Title: ARNTL (BMAL1) chromatin interactome in enzalutamide-resistant human 42D prostate cancer cells

42D is an enzalutamide-resistant derivative of the LNCaP prostate cancer line, kept in medium containing 10 µM enzalutamide, an androgen receptor antagonist. ARNTL (BMAL1), a core circadian clock transcription factor that partners with CLOCK or NPAS2, was pulled down with its chromatin-associated proteins by RIME after crosslinking. A non-specific IgG pull-down from the same cells is the comparison.

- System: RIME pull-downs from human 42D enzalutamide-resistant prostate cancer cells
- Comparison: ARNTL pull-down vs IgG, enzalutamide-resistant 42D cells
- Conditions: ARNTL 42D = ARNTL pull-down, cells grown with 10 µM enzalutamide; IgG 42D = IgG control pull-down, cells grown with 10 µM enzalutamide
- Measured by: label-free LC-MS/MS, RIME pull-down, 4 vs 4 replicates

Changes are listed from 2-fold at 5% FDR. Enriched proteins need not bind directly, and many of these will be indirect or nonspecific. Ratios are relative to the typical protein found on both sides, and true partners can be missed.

Of 2093 proteins compared, 367 were enriched.

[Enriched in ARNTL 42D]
- ILKAP (Integrin-linked kinase-associated serine/threonine phosphatase 2C)	310×
- CSNK1D (Casein kinase I isoform delta)	240×
- MTCL2 (Microtubule cross-linking factor 2)	150×
- NVL (Nuclear valosin-containing protein-like)	130×
- GSS (Glutathione synthetase)	48×
- RNF40 (E3 ubiquitin-protein ligase BRE1B)	48×
- ATAD3A (ATPase family AAA domain-containing protein 3A)	39×
- DKC1 (H/ACA ribonucleoprotein complex subunit DKC1)	38×
- DOCK7 (Dedicator of cytokinesis protein 7)	36×
- PLGRKT (Plasminogen receptor (KT))	34×
- RALGAPB (Ral GTPase-activating protein subunit beta)	26×
- NUP153 (Nuclear pore complex protein Nup153)	18×
- ATAD3B (ATPase family AAA domain-containing protein 3B)	17×
- RNF20 (E3 ubiquitin-protein ligase BRE1A)	17×
- POGZ (Pogo transposable element with ZNF domain)	14×
- DHX9 (ATP-dependent RNA helicase A)	14×
- DCTN3 (Dynactin subunit 3)	14×
- RBM12 (RNA-binding protein 12)	14×
- ZC3HC1 (Zinc finger C3HC-type protein 1)	13×
- NUP133 (Nuclear pore complex protein Nup133)	12×
- CRACR2B (EF-hand calcium-binding domain-containing protein 4A)	12×
- TIMM50 (Mitochondrial import inner membrane translocase subunit TIM50)	12×
- NUP214 (Nuclear pore complex protein Nup214)	12×
- NUP85 (Nuclear pore complex protein Nup85)	11×
- POM121C (Nuclear envelope pore membrane protein POM 121C)	11×
- DCTN2 (Dynactin subunit 2)	11×
- NUP160 (Nuclear pore complex protein Nup160)	11×
- NUP188 (Nucleoporin NUP188)	10×
- KIF4A (Chromosome-associated kinesin KIF4A)	9.6×
- OGT (UDP-N-acetylglucosamine--peptide N-acetylglucosaminyltransferase 110 kDa subunit)	9.6×
- TLE3 (Transducin-like enhancer protein 3)	9×
- SUPT5H (Transcription elongation factor SPT5)	9×
- TMEM209 (Transmembrane protein 209)	8.9×
- XAB2 (Pre-mRNA-splicing factor SYF1)	8.3×
- RPRD2 (Regulation of nuclear pre-mRNA domain-containing protein 2)	8.2×
- SMARCA4 (SWI/SNF-related matrix-associated actin-dependent regulator of chromatin subfamily A member 4)	7.6×
- GATAD2A (Transcriptional repressor p66-alpha)	7.3×
- SUPT6H (Transcription elongation factor SPT6)	6.8×
- PAF1 (RNA polymerase II-associated factor 1 homolog)	6.8×
- RECQL (ATP-dependent DNA helicase Q1)	6.8×
- NXF1 (Nuclear RNA export factor 1)	6.7×
- POLD1 (DNA polymerase delta catalytic subunit)	6.4×
- DIDO1 (Death-inducer obliterator 1)	6.2×
- HTATSF1 (17S U2 SnRNP complex component HTATSF1)	6.1×
- NELFE (Negative elongation factor E)	6.1×
- ADNP (Activity-dependent neuroprotector homeobox protein)	6.1×
- ATRX (Transcriptional regulator ATRX)	6.1×
- MTREX (Exosome RNA helicase MTR4)	6×
- SQSTM1 (Sequestosome-1)	6×
- NUP50 (Nuclear pore complex protein Nup50)	5.9×
- TCEA1 (Transcription elongation factor A protein 1)	5.6×
- TBK1 (Serine/threonine-protein kinase TBK1)	5.6×
- POLD2 (DNA polymerase delta subunit 2)	5.3×
- SF3B2 (Splicing factor 3B subunit 2)	5.3×
- RFC1 (Replication factor C subunit 1)	5.2×
- PDS5A (Sister chromatid cohesion protein PDS5 homolog A)	5.2×
- KDM1A (Lysine-specific histone demethylase 1A)	5.1×
- TPR (Nucleoprotein TPR)	5.1×
- RPA3 (Replication protein A 14 kDa subunit)	5.1×
- DCTN1 (Dynactin subunit 1)	5.1×
- PFKP (ATP-dependent 6-phosphofructokinase, platelet type)	5.1×
- SF3B4 (Splicing factor 3B subunit 4)	4.9×
- SLC4A2 (Anion exchange protein 2)	4.9×
- AAAS (Aladin)	4.9×
- IRF2BP2 (Interferon regulatory factor 2-binding protein 2)	4.9×
- POLR2A (DNA-directed RNA polymerase II subunit RPB1)	4.9×
- SMPD4 (Sphingomyelin phosphodiesterase 4)	4.7×
- HMCES (Abasic site processing protein HMCES)	4.6×
- BCAS2 (Pre-mRNA-splicing factor SPF27)	4.6×
- AR (Androgen receptor)	4.5×
- CTNNBL1 (Beta-catenin-like protein 1)	4.5×
- HCFC1 (Host cell factor 1)	4.5×
- MLH1 (DNA mismatch repair protein Mlh1)	4.4×
- TPX2 (Targeting protein for Xklp2)	4.3×
- CHD4 (Chromodomain-helicase-DNA-binding protein 4)	4.3×
- ACTR1B (Beta-centractin)	4.2×
- NUP107 (Nuclear pore complex protein Nup107)	4.2×
- NELFB (Negative elongation factor B)	4.1×
- DDX42 (ATP-dependent RNA helicase DDX42)	4.1×
- ANAPC7 (Anaphase-promoting complex subunit 7)	4.1×
- NFIC (Nuclear factor 1 C-type)	4.1×
- ADAR (Double-stranded RNA-specific adenosine deaminase)	4×
- DNMT1 (DNA (cytosine-5)-methyltransferase 1)	4×
- EMD (Emerin)	4×
- PPP1R8 (Nuclear inhibitor of protein phosphatase 1)	4×
- NUP98 (Nuclear pore complex protein Nup98-Nup96)	4×
- BAZ1B (Tyrosine-protein kinase BAZ1B)	3.9×
- NDUFA5 (NADH dehydrogenase [ubiquinone] 1 alpha subcomplex subunit 5)	3.9×
- FOXA1 (Hepatocyte nuclear factor 3-alpha)	3.9×
- XPO5 (Exportin-5)	3.9×
- NOLC1 (Nucleolar and coiled-body phosphoprotein 1)	3.9×
- CHERP (Calcium homeostasis endoplasmic reticulum protein)	3.9×
- HLTF (Helicase-like transcription factor)	3.8×
- IRF2BPL (Probable E3 ubiquitin-protein ligase IRF2BPL)	3.8×
- EXOSC10 (Exosome complex component 10)	3.8×
- NFIX (Nuclear factor 1 X-type)	3.7×
- NUP35 (Nucleoporin NUP35)	3.7×
- CASZ1 (Zinc finger protein castor homolog 1)	3.7×
- WDR5 (WD repeat-containing protein 5)	3.7×
- TARDBP (TAR DNA-binding protein 43)	3.7×
- DHX16 (Pre-mRNA-splicing factor ATP-dependent RNA helicase DHX16)	3.7×
- THUMPD1 (THUMP domain-containing protein 1)	3.6×
- FANCI (Fanconi anemia group I protein)	3.6×
- PCM1 (Pericentriolar material 1 protein)	3.6×
- STAG2 (Cohesin subunit SA-2)	3.6×
- WDHD1 (WD repeat and HMG-box DNA-binding protein 1)	3.6×
- NUP205 (Nuclear pore complex protein Nup205)	3.6×
- MOB1A/MOB1B (MOB kinase activator 1A)	3.5×
- RBM10 (RNA-binding protein 10)	3.5×
- PPM1G (Protein phosphatase 1G)	3.5×
- MAD1L1 (Mitotic spindle assembly checkpoint protein MAD1)	3.5×
- NELFA (Negative elongation factor A)	3.5×
- ZFR (Zinc finger RNA-binding protein)	3.4×
- TOMM40 (Mitochondrial import receptor subunit TOM40 homolog)	3.4×
- CDC5L (Cell division cycle 5-like protein)	3.4×
- SUMO2 (Small ubiquitin-related modifier 2)	3.4×
- MTA1 (Metastasis-associated protein MTA1)	3.4×
- SMAP (Small acidic protein)	3.4×
- CDK11B/CDK11A (Cyclin-dependent kinase 11B)	3.3×
- MRE11 (Double-strand break repair protein MRE11)	3.3×
- TBL1XR1 (F-box-like/WD repeat-containing protein TBL1XR1)	3.3×
- KDM3B (Lysine-specific demethylase 3B)	3.3×
- CBX5 (Chromobox protein homolog 5)	3.2×
- RANGAP1 (Ran GTPase-activating protein 1)	3.2×
- REPIN1 (DNA-binding protein REPIN1)	3.2×
- SNRPA1 (U2 small nuclear ribonucleoprotein A')	3.2×
- KPNA6 (Importin subunit alpha-7)	3.2×
- CUL4B (Cullin-4B)	3.1×
- NDC1 (Nucleoporin NDC1)	3.1×
- CBX3 (Chromobox protein homolog 3)	3.1×
- HOXB13 (Homeobox protein Hox-B13)	3.1×
- CBX1 (Chromobox protein homolog 1)	3.1×
- SF3A3 (Splicing factor 3A subunit 3)	3.1×
- SRRT (Serrate RNA effector molecule homolog)	3.1×
- DNAJC8 (DnaJ homolog subfamily C member 8)	3.1×
- HMGB3 (High mobility group protein B3)	3.1×
- FAM50A (Protein FAM50A)	3.1×
- TRIM28 (Transcription intermediary factor 1-beta)	3×
- NUP155 (Nuclear pore complex protein Nup155)	3×
- DBR1 (Lariat debranching enzyme)	3×
- LLGL1 (Lethal(2) giant larvae protein homolog 1)	3×
- CD2BP2 (CD2 antigen cytoplasmic tail-binding protein 2)	3×
- CDC73 (Parafibromin)	3×
- RAD21 (Double-strand-break repair protein rad21 homolog)	3×
- NUP93 (Nuclear pore complex protein Nup93)	3×
- CCAR1 (Cell division cycle and apoptosis regulator protein 1)	2.9×
- AQR (RNA helicase aquarius)	2.9×
- RPA2 (Replication protein A 32 kDa subunit)	2.9×
- NUP88 (Nuclear pore complex protein Nup88)	2.9×
- SMARCC1 (SWI/SNF complex subunit SMARCC1)	2.9×
- NUP54 (Nucleoporin p54)	2.9×
- GTF3C4 (General transcription factor 3C polypeptide 4)	2.9×
- LIG3 (DNA ligase 3)	2.9×
- GATAD2B (Transcriptional repressor p66-beta)	2.9×
- SUPT16H (FACT complex subunit SPT16)	2.9×
- XRCC1 (DNA repair protein XRCC1)	2.8×
- PDS5B (Sister chromatid cohesion protein PDS5 homolog B)	2.8×
- MCMBP (Mini-chromosome maintenance complex-binding protein)	2.8×
- SART3 (Spliceosome associated factor 3, U4/U6 recycling protein)	2.8×
- HMBS (Porphobilinogen deaminase)	2.8×
- PML (Protein PML)	2.8×
- RANBP2 (E3 SUMO-protein ligase RanBP2)	2.8×
- PCNP (PEST proteolytic signal-containing nuclear protein)	2.8×
- ANP32E (Acidic leucine-rich nuclear phosphoprotein 32 family member E)	2.8×
- RBM17 (Splicing factor 45)	2.8×
- PLRG1 (Pleiotropic regulator 1)	2.8×
- DNAJC9 (DnaJ homolog subfamily C member 9)	2.8×
- HAT1 (Histone acetyltransferase type B catalytic subunit)	2.8×
- HDAC6 (Protein deacetylase HDAC6)	2.8×
- PPP1R10 (Serine/threonine-protein phosphatase 1 regulatory subunit 10)	2.8×
- USP7 (Ubiquitin carboxyl-terminal hydrolase 7)	2.7×
- HMGB1 (High mobility group protein B1)	2.7×
- SF3A2 (Splicing factor 3A subunit 2)	2.7×
- NUP62 (Nuclear pore glycoprotein p62)	2.7×
- MTA2 (Metastasis-associated protein MTA2)	2.7×
- MKI67 (Proliferation marker protein Ki-67)	2.7×
- RPA1 (Replication protein A 70 kDa DNA-binding subunit)	2.6×
- TMPO (Lamina-associated polypeptide 2, isoform alpha)	2.6×
- FEN1 (Flap endonuclease 1)	2.6×
- SEH1L (Nucleoporin SEH1)	2.6×
- RBBP7 (Histone-binding protein RBBP7)	2.6×
- EPM2AIP1 (EPM2A-interacting protein 1)	2.6×
- WRNIP1 (ATPase WRNIP1)	2.6×
- SF3B1 (Splicing factor 3B subunit 1)	2.5×
- TOP2B (DNA topoisomerase 2-beta)	2.5×
- ACTL6A (Actin-like protein 6A)	2.5×
- WDR82 (WD repeat-containing protein 82)	2.5×
- ACTR1A (Alpha-centractin)	2.5×
- NASP (Nuclear autoantigenic sperm protein)	2.5×
- SUB1 (Activated RNA polymerase II transcriptional coactivator p15)	2.5×
- TOP2A (DNA topoisomerase 2-alpha)	2.5×
- GTF2I (General transcription factor II-I)	2.5×
- FLYWCH2 (FLYWCH family member 2)	2.5×
- SMCHD1 (Structural maintenance of chromosomes flexible hinge domain-containing protein 1)	2.5×
- PPIL4 (Peptidyl-prolyl cis-trans isomerase-like 4)	2.4×
- CTBP1 (C-terminal-binding protein 1)	2.4×
- TALDO1 (Transaldolase)	2.4×
- PTBP2 (Polypyrimidine tract-binding protein 2)	2.4×
- NKRF (NF-kappa-B-repressing factor)	2.4×
- RFC5 (Replication factor C subunit 5)	2.4×
- ITPRID2 (Protein ITPRID2)	2.4×
- RFC4 (Replication factor C subunit 4)	2.4×
- KIF2C (Kinesin-like protein KIF2C)	2.4×
- ZNF207 (BUB3-interacting and GLEBS motif-containing protein ZNF207)	2.4×
- RAE1 (mRNA export factor RAE1)	2.4×
- NLE1 (Notchless protein homolog 1)	2.4×
- RNMT (mRNA cap guanine-N(7) methyltransferase)	2.4×
- CNDP2 (Cytosolic non-specific dipeptidase)	2.4×
- HMGB2 (High mobility group protein B2)	2.4×
- HSPA4L (Heat shock 70 kDa protein 4L)	2.4×
- NUCKS1 (Nuclear ubiquitous casein and cyclin-dependent kinase substrate 1)	2.4×
- RING1 (E3 ubiquitin-protein ligase RING1)	2.3×
- USP13 (Ubiquitin carboxyl-terminal hydrolase 13)	2.3×
- CUL4A (Cullin-4A)	2.3×
- SUMO1 (Small ubiquitin-related modifier 1)	2.3×
- RBM22 (Pre-mRNA-splicing factor RBM22)	2.3×
- PKP4 (Plakophilin-4)	2.3×
- PAPSS1 (Bifunctional 3'-phosphoadenosine 5'-phosphosulfate synthase 1)	2.3×
- AFDN (Afadin)	2.3×
- PRKDC (DNA-dependent protein kinase catalytic subunit)	2.3×
- GMPS (GMP synthase [glutamine-hydrolyzing])	2.3×
- SF3B5 (Splicing factor 3B subunit 5)	2.3×
- RFC2 (Replication factor C subunit 2)	2.3×
- CWC15 (Spliceosome-associated protein CWC15 homolog)	2.3×
- CRNKL1 (Crooked neck-like protein 1)	2.3×
- PHF6 (PHD finger protein 6)	2.2×
- MCM3 (DNA replication licensing factor MCM3)	2.2×
- XRCC5 (X-ray repair cross-complementing protein 5)	2.2×
- PRPF4 (U4/U6 small nuclear ribonucleoprotein Prp4)	2.2×
- DFFA (DNA fragmentation factor subunit alpha)	2.2×
- ZC3H11A (Zinc finger CCCH domain-containing protein 11A)	2.2×
- PARP1 (Poly [ADP-ribose] polymerase 1)	2.2×
- SSB (Lupus La protein)	2.2×
- CSE1L (Exportin-2)	2.2×
- MCM5 (DNA replication licensing factor MCM5)	2.2×
- MTCH2 (Mitochondrial carrier homolog 2)	2.1×
- PUS7 (Pseudouridylate synthase 7 homolog)	2.1×
- XPOT (Exportin-T)	2.1×
- TCERG1 (Transcription elongation regulator 1)	2.1×
- WBP11 (WW domain-binding protein 11)	2.1×
- UBE3A (Ubiquitin-protein ligase E3A)	2.1×
- DHX15 (ATP-dependent RNA helicase DHX15)	2.1×
- XRN2 (5'-3' exoribonuclease 2)	2.1×
- FAM98B (Protein FAM98B)	2.1×
- RBM4 (RNA-binding protein 4)	2.1×
- RFC3 (Replication factor C subunit 3)	2.1×
- DR1 (Protein Dr1)	2.1×
- SMARCC2 (SWI/SNF complex subunit SMARCC2)	2.1×
- RBBP4 (Histone-binding protein RBBP4)	2.1×
- XRCC6 (X-ray repair cross-complementing protein 6)	2.1×
- APEX1 (DNA repair nuclease/redox regulator APEX1)	2.1×
- PCNA (Proliferating cell nuclear antigen)	2.1×
- DDX46 (Probable ATP-dependent RNA helicase DDX46)	2.1×
- MFAP1 (Microfibrillar-associated protein 1)	2.1×
- PLAA (Phospholipase A-2-activating protein)	2.1×
- BRD4 (Bromodomain-containing protein 4)	2.1×
- STAT3 (Signal transducer and activator of transcription 3)	2.1×
- UCHL3 (Ubiquitin carboxyl-terminal hydrolase isozyme L3)	2×
- NSUN2 (RNA cytosine C(5)-methyltransferase NSUN2)	2×
- NOP56 (Nucleolar protein 56)	2×
- HNRNPU (Heterogeneous nuclear ribonucleoprotein U)	2×
- AAK1 (AP2-associated protein kinase 1)	2×
- PBRM1 (Protein polybromo-1)	2×
- CETN2 (Centrin-2)	2×
- NCBP1 (Nuclear cap-binding protein subunit 1)	2×
- SF3B3 (Splicing factor 3B subunit 3)	2×
- ILF3 (Interleukin enhancer-binding factor 3)	2×
- DDB1 (DNA damage-binding protein 1)	2×
- XPO7 (Exportin-7)	2×
- SMC1A (Structural maintenance of chromosomes protein 1A)	2×

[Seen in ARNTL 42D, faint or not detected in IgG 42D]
- BMAL1 (Basic helix-loop-helix ARNT-like protein 1)	4/4 replicates
- CLOCK (Circadian locomoter output cycles protein kaput)	4/4 replicates
- PER2 (Period circadian protein homolog 2)	4/4 replicates
- TRIM3 (Tripartite motif-containing protein 3)	4/4 replicates
- CRY2 (Cryptochrome-2)	4/4 replicates
- BMAL2 (Basic helix-loop-helix ARNT-like protein 2)	4/4 replicates
- NPAS2 (Neuronal PAS domain-containing protein 2)	4/4 replicates
- PER1 (Period circadian protein homolog 1)	4/4 replicates
- PER3 (Period circadian protein homolog 3)	4/4 replicates
- CIPC (CLOCK-interacting pacemaker)	4/4 replicates
- RPS29 (Small ribosomal subunit protein uS14)	4/4 replicates
- NHP2 (H/ACA ribonucleoprotein complex subunit 2)	4/4 replicates
- TTC21B (Tetratricopeptide repeat protein 21B)	4/4 replicates
- KIF22 (Kinesin-like protein KIF22)	4/4 replicates
- CSNK1E (Casein kinase I isoform epsilon)	4/4 replicates
- DMAC2 (Distal membrane-arm assembly complex protein 2)	4/4 replicates
- MGA (MAX gene-associated protein)	4/4 replicates
- MED22 (Mediator of RNA polymerase II transcription subunit 22)	4/4 replicates
- AAR2 (Protein AAR2 homolog)	4/4 replicates
- KDM1B (Lysine-specific histone demethylase 2)	4/4 replicates
- SLC30A4 (Probable proton-coupled zinc antiporter SLC30A4)	4/4 replicates
- PPP4R3B (Serine/threonine-protein phosphatase 4 regulatory subunit 3B)	4/4 replicates
- CENPF (Centromere protein F)	4/4 replicates
- TRAF3 (TNF receptor-associated factor 3)	4/4 replicates
- EHF (ETS homologous factor)	4/4 replicates
- TLE5 (TLE family member 5)	4/4 replicates
- NFRKB (Nuclear factor related to kappa-B-binding protein)	4/4 replicates
- NKIRAS2 (NF-kappa-B inhibitor-interacting Ras-like protein 2)	4/4 replicates
- SYNRG (Synergin gamma)	4/4 replicates
- PAPOLA (Poly(A) polymerase alpha)	4/4 replicates
- PQBP1 (Polyglutamine-binding protein 1)	4/4 replicates
- ZNF687 (Zinc finger protein 687)	4/4 replicates
- YY1 (Transcriptional repressor protein YY1)	4/4 replicates
- ZMYND8 (MYND-type zinc finger-containing chromatin reader ZMYND8)	4/4 replicates
- TANK (TRAF family member-associated NF-kappa-B activator)	4/4 replicates
- SORBS1 (Sorbin and SH3 domain-containing protein 1)	4/4 replicates
- PPP1CC (Serine/threonine-protein phosphatase PP1-gamma catalytic subunit)	4/4 replicates
- RFX3 (Transcription factor RFX3)	4/4 replicates
- DPY30 (Protein dpy-30 homolog)	4/4 replicates
- NOP10 (H/ACA ribonucleoprotein complex subunit 3)	4/4 replicates
- ZFPL1 (Zinc finger protein-like 1)	4/4 replicates
- ZBTB7B (Zinc finger and BTB domain-containing protein 7B)	4/4 replicates
- CSNK2A3/CSNK2A1 (Casein kinase II subunit alpha 3)	4/4 replicates
- NCOR2 (Nuclear receptor corepressor 2)	4/4 replicates
- RTF2 (Replication termination factor 2)	4/4 replicates
- GRHL2 (Grainyhead-like protein 2 homolog)	4/4 replicates
- MED15 (Mediator of RNA polymerase II transcription subunit 15)	4/4 replicates
- ZMYM4 (Zinc finger MYM-type protein 4)	4/4 replicates
- RALBP1 (RalA-binding protein 1)	4/4 replicates
- MCM3AP (Germinal-center associated nuclear protein)	4/4 replicates
- NUP58 (Nucleoporin p58/p45)	4/4 replicates
- SPG7 (Mitochondrial inner membrane m-AAA protease component paraplegin)	4/4 replicates
- BRD2 (Bromodomain-containing protein 2)	4/4 replicates
- RNF2 (E3 ubiquitin-protein ligase RING2)	4/4 replicates
- CRLF3 (Cytokine receptor-like factor 3)	4/4 replicates
- NT5DC1 (5'-nucleotidase domain-containing protein 1)	4/4 replicates
- METTL13 (eEF1A lysine and N-terminal methyltransferase)	4/4 replicates
- SIN3B (Paired amphipathic helix protein Sin3b)	4/4 replicates
- SCO1 (Protein SCO1 homolog, mitochondrial)	4/4 replicates
- CHLSN (Protein cholesin)	4/4 replicates
- THYN1 (Thymocyte nuclear protein 1)	4/4 replicates
- ATR (Serine/threonine-protein kinase ATR)	4/4 replicates
- WAC (WW domain-containing adapter protein with coiled-coil)	4/4 replicates
- ZNF592 (Zinc finger protein 592)	4/4 replicates
- REPS2 (RalBP1-associated Eps domain-containing protein 2)	4/4 replicates
- DENND4C (DENN domain-containing protein 4C)	4/4 replicates
- PRIM2 (DNA primase large subunit)	4/4 replicates
- TOX4 (TOX high mobility group box family member 4)	4/4 replicates
- ACTR8 (Actin-related protein 8)	4/4 replicates
- TERF2IP (Telomeric repeat-binding factor 2-interacting protein 1)	4/4 replicates
- ZNF444 (Zinc finger protein 444)	4/4 replicates
- HEATR5B (HEAT repeat-containing protein 5B)	4/4 replicates
- CHAMP1 (Chromosome alignment-maintaining phosphoprotein 1)	4/4 replicates
- PCID2 (PCI domain-containing protein 2)	4/4 replicates
- AFTPH (Aftiphilin)	4/4 replicates
- TCEAL3/TCEAL6/TCEAL5 (Transcription elongation factor A protein-like 3)	4/4 replicates
- MNT (Max-binding protein MNT)	4/4 replicates
- POLA2 (DNA polymerase alpha subunit B)	4/4 replicates
- WDR55 (WD repeat-containing protein 55)	4/4 replicates
- ABHD16A (Phosphatidylserine lipase ABHD16A)	4/4 replicates
- FANCD2 (Fanconi anemia group D2 protein)	4/4 replicates
- NPAT (Protein NPAT)	4/4 replicates
- WDR70 (WD repeat-containing protein 70)	4/4 replicates
- CLIC4 (Chloride intracellular channel protein 4)	4/4 replicates
- RNASEH2B (Ribonuclease H2 subunit B)	4/4 replicates
- TRRAP (Transformation/transcription domain-associated protein)	4/4 replicates
- MED1 (Mediator of RNA polymerase II transcription subunit 1)	4/4 replicates
- BRWD1 (Bromodomain and WD repeat-containing protein 1)	4/4 replicates
- INO80E (INO80 complex subunit E)	4/4 replicates
- TCEAL4 (Transcription elongation factor A protein-like 4)	4/4 replicates
- POLD3 (DNA polymerase delta subunit 3)	4/4 replicates
- GINS4 (DNA replication complex GINS protein SLD5)	4/4 replicates
- CDC123 (Translation initiation factor eIF2 assembly protein)	4/4 replicates
- EHMT2 (Histone-lysine N-methyltransferase EHMT2)	4/4 replicates
- COA4 (Cytochrome c oxidase assembly factor 4 homolog, mitochondrial)	4/4 replicates
- ZNF217 (Zinc finger protein 217)	4/4 replicates
- KPNA4 (Importin subunit alpha-3)	4/4 replicates

BMAL1, BMAL2, CLOCK, NPAS2, PER1, PER2, PER3, CRY2 and CIPC were detected only with the ARNTL antibody, outlining the circadian transcription complex, and casein kinase I delta is among the most enriched proteins. Many nuclear pore components (NUP153, NUP133, NUP214, NUP85, NUP160, NUP188, TPR) are also enriched, together with the Mediator subunit MED1. Crosslinking means some of these may be chromatin neighbours, not direct partners.